# Lissencephaly-1 homolog (pafah1b1), Xenopus tropicalis

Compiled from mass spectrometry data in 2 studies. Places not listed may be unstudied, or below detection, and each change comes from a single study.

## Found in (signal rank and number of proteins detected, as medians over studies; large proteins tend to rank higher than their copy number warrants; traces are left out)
- embryo [#760 of 1900 (1 study)]
- toe tip with claw [#900 of 2100 (1 study)]
- toe tip [#1200 of 2300 (1 study)]

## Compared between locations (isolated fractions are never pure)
- clawed inner toe tips vs back skin, in Xenopus tropicalis: 3.9-fold higher (n=3)